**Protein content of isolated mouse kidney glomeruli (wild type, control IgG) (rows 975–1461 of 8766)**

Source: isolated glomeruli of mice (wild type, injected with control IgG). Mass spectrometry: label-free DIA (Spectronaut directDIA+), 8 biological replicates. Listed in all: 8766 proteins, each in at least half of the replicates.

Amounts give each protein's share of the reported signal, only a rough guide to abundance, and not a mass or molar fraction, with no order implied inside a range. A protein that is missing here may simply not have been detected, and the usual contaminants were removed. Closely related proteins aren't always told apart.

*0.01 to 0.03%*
gene	description
Abat	4-aminobutyrate aminotransferase, mitochondrial
Abca9	ATP-binding cassette sub-family A member 9
Acad8	Isobutyryl-CoA dehydrogenase, mitochondrial
Acad9	Complex I assembly factor ACAD9, mitochondrial
Acads	Short-chain specific acyl-CoA dehydrogenase, mitochondrial
Acin1	Apoptotic chromatin condensation inducer in the nucleus
Acly	ATP-citrate synthase
Aco1	Cytoplasmic aconitate hydratase
Acot9	Acyl-coenzyme A thioesterase 9, mitochondrial
Acta1	Actin, alpha skeletal muscle
Akr1b7	Aldo-keto reductase family 1 member B7
Alcam	CD166 antigen
Amacr	Alpha-methylacyl-CoA racemase
Ano1	Anoctamin-1
Ano6	Anoctamin-6
Ap1b1	AP-1 complex subunit beta-1
Ap1g1	AP-1 complex subunit gamma-1
Ap1m1	AP-1 complex subunit mu-1
Apoe	Apolipoprotein E
Arhgap17	Rho GTPase-activating protein 17
Arhgef12	Rho guanine nucleotide exchange factor 12
Arl8a	ADP-ribosylation factor-like protein 8A
Arl8b	ADP-ribosylation factor-like protein 8B
Arrb1	Beta-arrestin-1
Atp5f1e	ATP synthase F(1) complex subunit epsilon, mitochondrial
Atp5mf	ATP synthase F(0) complex subunit f, mitochondrial
Atp6v1b1	V-type proton ATPase subunit B, kidney isoform
Auh	Methylglutaconyl-CoA hydratase, mitochondrial
Bpnt1	3'(2'),5'-bisphosphate nucleotidase 1
Cacna2d2	Voltage-dependent calcium channel subunit alpha-2/delta-2
Camk2d	Calcium/calmodulin-dependent protein kinase type II subunit delta
Cand1	Cullin-associated NEDD8-dissociated protein 1
Cask	Peripheral plasma membrane protein CASK
Cav1	Caveolin-1
Cbx1	Chromobox protein homolog 1
Cd47	Leukocyte surface antigen CD47
Cd59a	CD59A glycoprotein
Cd82	CD82 antigen
Cdc42bpb	Serine/threonine-protein kinase MRCK beta
Ces2b	Carboxylic ester hydrolase
Cfhr4	Complement factor H-related 4
Chmp2a	Charged multivesicular body protein 2a
Clint1	Clathrin interactor 1
Clu	Clusterin
Cnot2	CCR4-NOT transcription complex subunit 2
Cnrip1	CB1 cannabinoid receptor-interacting protein 1
Copb1	Coatomer subunit beta
Copg1	Coatomer subunit gamma-1
Cops6	COP9 signalosome complex subunit 6
Csad	Cysteine sulfinic acid decarboxylase
Cse1l	Exportin-2
Cspg4	Chondroitin sulfate proteoglycan 4
Csrp2	Cysteine and glycine-rich protein 2
Ctsz	Cathepsin Z
Dad1	Dolichyl-diphosphooligosaccharide--protein glycosyltransferase subunit DAD1
Dars1	Aspartate--tRNA ligase, cytoplasmic
Dbt	Lipoamide acyltransferase component of branched-chain alpha-keto acid dehydrogenase complex, mitochondrial
Ddx21	Nucleolar RNA helicase 2
Ddx23	RNA helicase
Dennd6a	Protein DENND6A
Dnajc3	DnaJ homolog subfamily C member 3
Dnm1l	Dynamin-1-like protein
Dock1	Dedicator of cytokinesis protein 1
Dync1li2	Cytoplasmic dynein 1 light intermediate chain 2
Eci2	Enoyl-CoA delta isomerase 2
Edf1	Endothelial differentiation-related factor 1
Eif3g	Eukaryotic translation initiation factor 3 subunit G
Eif3k	Eukaryotic translation initiation factor 3 subunit K
Eif4a2	Eukaryotic initiation factor 4A-II
Eif4b	Eukaryotic translation initiation factor 4B
Epn2	Epsin-2
Erap1	Endoplasmic reticulum aminopeptidase 1
Erh	Enhancer of rudimentary homolog
Erp29	Endoplasmic reticulum resident protein 29
Etf1	Eukaryotic peptide chain release factor subunit 1
Ethe1	Persulfide dioxygenase ETHE1, mitochondrial
Ewsr1	RNA-binding protein EWS
Exoc1	Exocyst complex component 1
Fah	Fumarylacetoacetase
Fblim1	Filamin-binding LIM protein 1
Fhl1	Four and a half LIM domains protein 1
Fkbp3	Peptidyl-prolyl cis-trans isomerase FKBP3
Flii	Protein flightless-1 homolog
Flot1	Flotillin-1
Fmnl2	Formin-like protein 2
Fxr1	RNA-binding protein FXR1
Fxr2	RNA-binding protein FXR2
Galc	Galactocerebrosidase
Gar1	H/ACA ribonucleoprotein complex subunit 1
Gba1	Lysosomal acid glucosylceramidase
Gimap1	GTPase IMAP family member 1
Gls	Glutaminase kidney isoform, mitochondrial
Glyat	Glycine N-acyltransferase
Gnaq	Guanine nucleotide-binding protein G(q) subunit alpha
Gnl1	Guanine nucleotide-binding protein-like 1
Gpd1	Glycerol-3-phosphate dehydrogenase [NAD(+)], cytoplasmic
Gpd1l	Glycerol-3-phosphate dehydrogenase 1-like protein
Gps1	COP9 signalosome complex subunit 1
Gpx3	Glutathione peroxidase 3
Grb2	Growth factor receptor-bound protein 2
Gucy1a1	Guanylate cyclase soluble subunit alpha-1
H2bc21	Histone H2B type 2-E
Hdhd2	Haloacid dehalogenase-like hydrolase domain-containing protein 2
Hectd1	E3 ubiquitin-protein ligase HECTD1
Hint1	Adenosine 5'-monophosphoramidase HINT1
Hip1r	Huntingtin-interacting protein 1-related protein
Hnrnph2	Heterogeneous nuclear ribonucleoprotein H2
Hpca	Neuron-specific calcium-binding protein hippocalcin
Hsd17b11	Estradiol 17-beta-dehydrogenase 11
Huwe1	E3 ubiquitin-protein ligase HUWE1
Iars2	Isoleucine--tRNA ligase, mitochondrial
Icam1	Intercellular adhesion molecule 1
Inpp5a	Inositol polyphosphate-5-phosphatase A
Irgm1	Immunity-related GTPase family M protein 1
Ist1	IST1 homolog
Itm2b	Integral membrane protein 2B
Itpa	Inosine triphosphate pyrophosphatase
Itpr1	Inositol 1,4,5-trisphosphate-gated calcium channel ITPR1
Kank1	KN motif and ankyrin repeat domains 1
Kars1	Lysine--tRNA ligase
Keg1	Glycine N-acyltransferase-like protein Keg1
Klc1	Kinesin light chain 1
Klc4	Kinesin light chain 4
Lama4	Laminin subunit alpha-4
Limch1	LIM and calponin homology domains-containing protein 1
Lnpep	Leucyl-cystinyl aminopeptidase
Map2k1	Dual specificity mitogen-activated protein kinase kinase 1
Mapk1	Mitogen-activated protein kinase 1
Matr3	Matrin-3
Mrc1	Macrophage mannose receptor 1
Mta2	Metastasis-associated protein MTA2
Mtch2	Mitochondrial carrier homolog 2
Mthfd1	C-1-tetrahydrofolate synthase, cytoplasmic
Myo18a	Unconventional myosin-XVIIIa
Nap1l4	Nucleosome assembly protein 1-like 4
Ncstn	Nicastrin
Ndufa12	NADH dehydrogenase [ubiquinone] 1 alpha subcomplex subunit 12
Ndufa13	NADH dehydrogenase [ubiquinone] 1 alpha subcomplex subunit 13
Ndufb10	NADH dehydrogenase [ubiquinone] 1 beta subcomplex subunit 10
Ndufb4	NADH dehydrogenase [ubiquinone] 1 beta subcomplex subunit 4
Nostrin	Nostrin
Nrp1	Neuropilin-1
Nudc	Nuclear migration protein nudC
Nudt21	Cleavage and polyadenylation specificity factor subunit 5
Nup93	Nuclear pore complex protein Nup93
Pakap	PALM2-AKAP2 fusion protein
Pard6b	Partitioning defective 6 homolog beta
Pccb	Propionyl-CoA carboxylase beta chain, mitochondrial
Pcnp	PEST proteolytic signal-containing nuclear protein
Pdzk1	Na(+)/H(+) exchange regulatory cofactor NHE-RF3
Pea15	Astrocytic phosphoprotein PEA-15
Pepd	Xaa-Pro dipeptidase
Pfkm	ATP-dependent 6-phosphofructokinase, muscle type
Pi4ka	Phosphatidylinositol 4-kinase alpha
Pip4k2a	Phosphatidylinositol 5-phosphate 4-kinase type-2 alpha
Plp2	Proteolipid protein 2
Ppp1r12a	Protein phosphatase 1 regulatory subunit 12A
Ppp1r18	Phostensin
Ppp2r1b	Serine/threonine-protein phosphatase 2A 65 kDa regulatory subunit A beta isoform
Ppp3cb	Serine/threonine-protein phosphatase 2B catalytic subunit beta isoform
Prkaa1	5'-AMP-activated protein kinase catalytic subunit alpha-1
Prkar1a	cAMP-dependent protein kinase type I-alpha regulatory subunit
Prkca	Protein kinase C alpha type
Prpf8	Pre-mRNA-processing-splicing factor 8
Prxl2a	Peroxiredoxin-like 2A
Psip1	PC4 and SFRS1-interacting protein
Psmb8	Proteasome subunit beta type-8
Psmb9	Proteasome subunit beta type-9
Psmc2	26S proteasome regulatory subunit 7
Psmc3	26S proteasome regulatory subunit 6A
Psmd11	26S proteasome non-ATPase regulatory subunit 11
Psmd2	26S proteasome non-ATPase regulatory subunit 2
Psmd3	26S proteasome non-ATPase regulatory subunit 3
Psmd4	26S proteasome non-ATPase regulatory subunit 4
Ptpa	Serine/threonine-protein phosphatase 2A activator
Pttg1ip	Pituitary tumor-transforming gene 1 protein-interacting protein
Puf60	Poly(U)-binding-splicing factor PUF60
Q8C3W1	Uncharacterized protein C1orf198 homolog
Rab1b	Ras-related protein Rab-1B
Rab22a	Ras-related protein Rab-22A
Rab35	Ras-related protein Rab-35
Rab5b	Ras-related protein Rab-5B
Rab5c	Ras-related protein Rab-5C
Rai14	Ankycorbin
Ralb	Ras-related protein Ral-B
Raly	RNA-binding protein Raly
Rbm39	RNA-binding protein 39
Rcc2	Protein RCC2
Rhot1	Mitochondrial Rho GTPase 1
Ripor1	Rho family-interacting cell polarization regulator 1
Rpl18a	Large ribosomal subunit protein eL20
Rpl37a	Large ribosomal subunit protein eL43
Rpl5	Large ribosomal subunit protein uL18
Rtcb	RNA-splicing ligase RtcB homolog
RTRAF	RNA transcription, translation and transport factor protein
S100a6	Protein S100-A6
Sae1	SUMO-activating enzyme subunit 1
Samm50	Sorting and assembly machinery component 50 homolog
Sardh	Sarcosine dehydrogenase, mitochondrial
Scrib	Protein scribble homolog
Sec13	Protein SEC13 homolog
Sec61b	Protein transport protein Sec61 subunit beta
Sec62	Translocation protein SEC62
Sema3g	Semaphorin-3G
Sephs1	Selenide, water dikinase 1
Serinc3	Serine incorporator 3
Serpina3g	Serine protease inhibitor A3G
Serpinh1	Serpin H1
Sf3a1	Splicing factor 3A subunit 1
Sf3b3	Splicing factor 3B subunit 3
Sfxn3	Sideroflexin-3
Shc3	SHC-transforming protein 3
Slc12a1	Solute carrier family 12 member 1
Slc22a2	Solute carrier family 22 member 2
Slc25a13	Electrogenic aspartate/glutamate antiporter SLC25A13, mitochondrial
Slfn5	Schlafen family member 5
Slk	STE20-like serine/threonine-protein kinase
Smc1a	Structural maintenance of chromosomes protein 1A
Smc3	Structural maintenance of chromosomes protein 3
Snap23	Synaptosomal-associated protein 23
Sncg	Gamma-synuclein
Snrnp200	U5 small nuclear ribonucleoprotein 200 kDa helicase
Snrpa	U1 small nuclear ribonucleoprotein A
Snrpa1	U2 small nuclear ribonucleoprotein A'
Snx12	Sorting nexin-12
Snx2	Sorting nexin-2
Snx27	Sorting nexin-27
Sqor	Sulfide:quinone oxidoreductase, mitochondrial
Srrt	Serrate RNA effector molecule homolog
Ssr1	Translocon-associated protein subunit alpha
Ssrp1	FACT complex subunit SSRP1
Tapbp	Tapasin
Tgfbi	Transforming growth factor-beta-induced protein ig-h3
Tgm2	Protein-glutamine gamma-glutamyltransferase 2
Tkfc	Triokinase/FMN cyclase
Tm9sf3	Transmembrane 9 superfamily member 3
Tmed10	Transmembrane emp24 domain-containing protein 10
Tmem30a	Cell cycle control protein 50A
Tnks1bp1	182 kDa tankyrase-1-binding protein
Tom1l2	TOM1-like protein 2
Top1	DNA topoisomerase 1
Tpk1	Thiamine pyrophosphokinase 1
Trap1	Heat shock protein 75 kDa, mitochondrial
Trim28	Transcription intermediary factor 1-beta
Trmt11	tRNA (guanine(10)-N(2))-methyltransferase TRMT11
Tuba8	Tubulin alpha-8 chain
Tubgcp2	Gamma-tubulin complex component 2
Txndc5	Thioredoxin domain-containing protein 5
U2af1	Splicing factor U2AF 35 kDa subunit
Ube2l3	Ubiquitin-conjugating enzyme E2 L3
Ugp2	UTP--glucose-1-phosphate uridylyltransferase
Ugt1a7	UDP-glucuronosyltransferase 1A7
Upf1	Regulator of nonsense transcripts 1
Uso1	General vesicular transport factor p115
Usp5	Ubiquitin carboxyl-terminal hydrolase 5
Vapa	Vesicle-associated membrane protein-associated protein A
Vapb	Vesicle-associated membrane protein-associated protein B
Vars1	Valine--tRNA ligase
Vps4b	Vacuolar protein sorting-associated protein 4B
Znf207	BUB3-interacting and GLEBS motif-containing protein ZNF207
Zw10	Centromere/kinetochore protein zw10 homolog

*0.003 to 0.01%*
gene name	protein name
Aars1	Alanine--tRNA ligase, cytoplasmic
Abcb1a	ATP-dependent translocase ABCB1
Acaa1b	3-ketoacyl-CoA thiolase B, peroxisomal
Acad10	Acyl-CoA dehydrogenase family member 10
Acad11	Acyl-CoA dehydrogenase family member 11
Acot2	Acyl-coenzyme A thioesterase 2, mitochondrial
Adss2	Adenylosuccinate synthetase isozyme 2
Agfg1	Arf-GAP domain and FG repeat-containing protein 1
Ago1	Protein argonaute-1
Ahsa1	Activator of 90 kDa heat shock protein ATPase homolog 1
Aifm1	Apoptosis-inducing factor 1, mitochondrial
Aimp1	Aminoacyl tRNA synthase complex-interacting multifunctional protein 1
Aldh3a2	Aldehyde dehydrogenase family 3 member A2
Aldh7a1	Alpha-aminoadipic semialdehyde dehydrogenase
Ap3b1	AP-3 complex subunit beta-1
Arf4	ADP-ribosylation factor 4
Arhgap29	Rho GTPase-activating protein 29
Arhgef17	Rho guanine nucleotide exchange factor 17
Arhgef18	Rho guanine nucleotide exchange factor 18
Arhgef6	Rho guanine nucleotide exchange factor 6
Asah1	Acid ceramidase
Atic	Bifunctional purine biosynthesis protein ATIC
Atl3	Atlastin-3
Atp11c	Phospholipid-transporting ATPase 11C
Atp6v0d1	V-type proton ATPase subunit d 1
Atp6v1h	V-type proton ATPase subunit H
Bzw1	eIF5-mimic protein 2
Cacybp	Calcyclin-binding protein
Capn1	Calpain-1 catalytic subunit
Cdipt	CDP-diacylglycerol--inositol 3-phosphatidyltransferase
Cds2	Phosphatidate cytidylyltransferase 2
Ces1f	Carboxylesterase 1F
Chd3	DNA helicase
Clptm1	Putative lipid scramblase CLPTM1
Cnbp	CCHC-type zinc finger nucleic acid binding protein
Cnpy2	Protein canopy homolog 2
Col1a1	Collagen alpha-1(I) chain
Coq9	Ubiquinone biosynthesis protein COQ9, mitochondrial
Crkl	Crk-like protein
Csk	Tyrosine-protein kinase CSK
Csnk2a1	Casein kinase II subunit alpha
Ctnnal1	Alpha-catulin
Daam2	Disheveled-associated activator of morphogenesis 2
Dab2	Disabled homolog 2
Dao	D-amino-acid oxidase
Dbn1	Drebrin
Dctn1	Dynactin subunit 1
Dctn4	Dynactin subunit 4
Ddah1	N(G),N(G)-dimethylarginine dimethylaminohydrolase 1
Ddx46	Probable ATP-dependent RNA helicase DDX46
Dguok	Deoxyguanosine kinase, mitochondrial
Dkc1	H/ACA ribonucleoprotein complex subunit DKC1
Dmd	Dystrophin
Dnaja2	DnaJ homolog subfamily A member 2
Dock7	Dedicator of cytokinesis protein 7
Dpp3	Dipeptidyl peptidase 3
Ece1	Endothelin-converting enzyme 1
Eea1	Early endosome antigen 1
Eif2s2	Eukaryotic translation initiation factor 2 subunit 2
Eif3f	Eukaryotic translation initiation factor 3 subunit F
Elob	Elongin-B
Emc1	ER membrane protein complex subunit 1
Eml4	Echinoderm microtubule-associated protein-like 4
Ergic1	Endoplasmic reticulum-Golgi intermediate compartment protein 1
Esyt2	Extended synaptotagmin-2
Fahd1	Oxaloacetate tautomerase FAHD1, mitochondrial
FAM120A	Constitutive coactivator of PPAR-gamma-like protein 1
Fam162a	Protein FAM162A
Fam50a	Protein FAM50A
Farsb	Phenylalanine--tRNA ligase beta subunit
Fgg	Fibrinogen gamma chain
Fhod1	FH1/FH2 domain-containing protein 1
Fscn1	Fascin
Galk1	Galactokinase
Ganab	Neutral alpha-glucosidase AB
Gars1	Glycine--tRNA ligase
Gcnt1	Beta-1,3-galactosyl-O-glycosyl-glycoprotein beta-1,6-N-acetylglucosaminyltransferase
Get3	ATPase GET3
Gimap9	GTPase IMAP family member 9
Git2	ARF GTPase-activating protein GIT2
Gnao1	Guanine nucleotide-binding protein G(o) subunit alpha
Grhpr	Glyoxylate reductase/hydroxypyruvate reductase
Gtf2f2	General transcription factor IIF subunit 2
Gtf2i	General transcription factor II-I
Hars1	Histidine--tRNA ligase, cytoplasmic
Hmgb2	High mobility group protein B2
Hnrnpul1	Heterogeneous nuclear ribonucleoprotein U-like protein 1
Homer3	Homer protein homolog 3
Hprt1	Hypoxanthine-guanine phosphoribosyltransferase
Ifi44	Interferon-induced protein 44
Iglv1	Ig lambda-1 chain V region
Ilf2	Interleukin enhancer-binding factor 2
Inmt	Indolethylamine N-methyltransferase
Itga5	Integrin alpha-5
Itgb5	Integrin beta-5
Itpr3	Inositol 1,4,5-trisphosphate-gated calcium channel ITPR3
Itsn2	Intersectin-2
Kank2	KN motif and ankyrin repeat domain-containing protein 2
Kctd12	BTB/POZ domain-containing protein KCTD12
Krt19	Keratin, type I cytoskeletal 19
Lap3	Cytosol aminopeptidase
Lcmt1	Leucine carboxyl methyltransferase 1
Lemd2	LEM domain-containing protein 2
Letm1	Mitochondrial proton/calcium exchanger protein
Lrp2	Low-density lipoprotein receptor-related protein 2
Map1s	Microtubule-associated protein 1S
Map2k2	Dual specificity mitogen-activated protein kinase kinase 2
Mapre3	Microtubule-associated protein RP/EB family member 3
Mark2	Serine/threonine-protein kinase MARK2
Mgll	Monoglyceride lipase
Mrtfa	Myocardin-related transcription factor A
Msra	Mitochondrial peptide methionine sulfoxide reductase
Msrb3	Methionine-R-sulfoxide reductase B3, mitochondrial
Mtarc2	Mitochondrial amidoxime reducing component 2
Mtch1	Mitochondrial carrier homolog 1
Mydgf	Myeloid-derived growth factor
Naga	Alpha-N-acetylgalactosaminidase
Nars1	Asparagine--tRNA ligase, cytoplasmic
Naxd	ATP-dependent (S)-NAD(P)H-hydrate dehydratase
Naxe	NAD(P)H-hydrate epimerase
Nck2	Cytoplasmic protein NCK2
Ncln	BOS complex subunit NCLN
Ndufa6	NADH dehydrogenase [ubiquinone] 1 alpha subcomplex subunit 6
Ndufb8	NADH dehydrogenase [ubiquinone] 1 beta subcomplex subunit 8, mitochondrial
Nectin2	Nectin-2
Nedd4	E3 ubiquitin-protein ligase NEDD4
Nfix	Nuclear factor 1 X-type
Nit1	Deaminated glutathione amidase
Nomo1	BOS complex subunit NOMO1
Nop58	Nucleolar protein 58
Nos3	Nitric oxide synthase 3
Npl	N-acetylneuraminate lyase
Nptn	Neuroplastin
Nup155	Nuclear pore complex protein Nup155
Opa1	Dynamin-like GTPase OPA1, mitochondrial
Otub1	Ubiquitin thioesterase OTUB1
P2rx4	P2X purinoceptor 4
Pabpn1	Polyadenylate-binding protein 2
Pald1	Paladin
Palmd	Palmdelphin
Pcbp2	Poly(rC)-binding protein 2
Pck2	Phosphoenolpyruvate carboxykinase [GTP], mitochondrial
Pcmt1	Protein-L-isoaspartate(D-aspartate) O-methyltransferase
Pdgfrb	Platelet-derived growth factor receptor beta
Pdlim2	PDZ and LIM domain protein 2
Pitpna	Phosphatidylinositol transfer protein alpha isoform
Pla2r1	Secretory phospholipase A2 receptor
Plcd3	1-phosphatidylinositol 4,5-bisphosphate phosphodiesterase delta-3
Plekhg1	Pleckstrin homology domain containing, family G (with RhoGef domain) member 1
Plpbp	Pyridoxal phosphate homeostasis protein
Pls1	Plastin-1
Por	NADPH--cytochrome P450 reductase
Ppid	Peptidyl-prolyl cis-trans isomerase D
Ppp1r7	Protein phosphatase 1 regulatory subunit 7
Ppp3ca	Protein phosphatase 3 catalytic subunit alpha
Prkacb	cAMP-dependent protein kinase catalytic subunit beta
Psmb5	Proteasome subunit beta type-5
Psmb7	Proteasome subunit beta type-7
Psmc4	26S proteasome regulatory subunit 6B
Psmc5	26S proteasome regulatory subunit 8
Psmd14	26S proteasome non-ATPase regulatory subunit 14
Psmd5	26S proteasome non-ATPase regulatory subunit 5
Ptgr3	Prostaglandin reductase-3
Ptk7	Inactive tyrosine-protein kinase 7
Ptpn1	Tyrosine-protein phosphatase non-receptor type 1
Ptpn11	Tyrosine-protein phosphatase non-receptor type 11
Pxn	Paxillin
Q91V76	Ester hydrolase C11orf54 homolog
Qars1	Glutamine--tRNA ligase
Qki	KH domain-containing RNA-binding protein QKI
Rapgef3	Rap guanine nucleotide exchange factor 3
Rars1	Arginine--tRNA ligase, cytoplasmic
Rbm14	RNA-binding protein 14
Rcn1	Reticulocalbin-1
Rhog	Rho-related GTP-binding protein RhoG
Rps24	Small ribosomal subunit protein eS24
Ruvbl2	RuvB-like 2
Scarb2	Lysosome membrane protein 2
Sec11a	Signal peptidase complex catalytic subunit SEC11A
Sec31a	Protein transport protein Sec31A
Sec61a1	Protein transport protein Sec61 subunit alpha isoform 1
Selenom	Selenoprotein M
Serpina1a/Serpina1c	Alpha-1-antitrypsin 1-1
Serpina3k	Serine protease inhibitor A3K
Serpinb9	Leukocyte elastase inhibitor
Skt	Sickle tail protein
Slc12a4	Solute carrier family 12 member 4
Smarca5	SWI/SNF-related matrix-associated actin-dependent regulator of chromatin subfamily A member 5
Smarcc1	SWI/SNF complex subunit SMARCC1
Snrnp40	U5 small nuclear ribonucleoprotein 40 kDa protein
Snx1	Sorting nexin-1
Srp68	Signal recognition particle subunit SRP68
Srrm2	Serine/arginine repetitive matrix protein 2
Srsf5	Serine/arginine-rich splicing factor 5
Strap	Serine-threonine kinase receptor-associated protein
Stx12	Syntaxin-12
Sumo3	Small ubiquitin-related modifier 3
Sun1	SUN domain-containing protein 1
Sun2	SUN domain-containing protein 2
Tecr	Very-long-chain enoyl-CoA reductase
Timp3	Metalloproteinase inhibitor 3
Tle5	TLE family member 5
Tm9sf2	Transmembrane 9 superfamily member 2
Tmed9	Transmembrane emp24 domain-containing protein 9
Tmem150c	Transmembrane protein 150C
Tmem33	Transmembrane protein 33
Tmx3	Protein disulfide-isomerase TMX3
Tnc	Tenascin
Tomm70	Mitochondrial import receptor subunit TOM70
Tra2b	Transformer-2 protein homolog beta
Trappc3	Trafficking protein particle complex subunit 3
Trim25	E3 ubiquitin/ISG15 ligase TRIM25
Trip10	Cdc42-interacting protein 4
Tspan4	Tetraspanin-4
Ttr	Transthyretin
Txndc12	Thioredoxin domain-containing protein 12
Uaca	Uveal autoantigen with coiled-coil domains and ankyrin repeats
Ube2m	NEDD8-conjugating enzyme Ubc12
Ubtf	Nucleolar transcription factor 1
Usp9x	Ubiquitin carboxyl-terminal hydrolase 9X
Vps4a	Vacuolar protein sorting-associated protein 4A
Xpnpep1	Xaa-Pro aminopeptidase 1
Xxylt1	Xyloside xylosyltransferase 1
Ybx1	Y-box-binding protein 1
Zmpste24	CAAX prenyl protease 1 homolog
Znf740	Zinc finger protein 740